## Nuclear pore complex protein NUP43 (NUP43), Arabidopsis thaliana

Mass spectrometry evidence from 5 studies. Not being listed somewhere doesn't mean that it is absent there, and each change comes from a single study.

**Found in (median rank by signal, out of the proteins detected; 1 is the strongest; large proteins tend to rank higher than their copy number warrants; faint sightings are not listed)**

seed — #4300 of 7800 (1 study)
seedling — #3900 of 5800 (2 studies, 3200 to 4700)

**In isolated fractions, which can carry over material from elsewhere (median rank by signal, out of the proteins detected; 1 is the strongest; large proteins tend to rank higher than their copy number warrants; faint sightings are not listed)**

leaf nuclei, nuclear extract — #340 of 1600 (1 study)

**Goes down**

Arabidopsis thaliana plants; carbon starvation vs control with carbon, in atg7 knockout: 1.8x (n=4)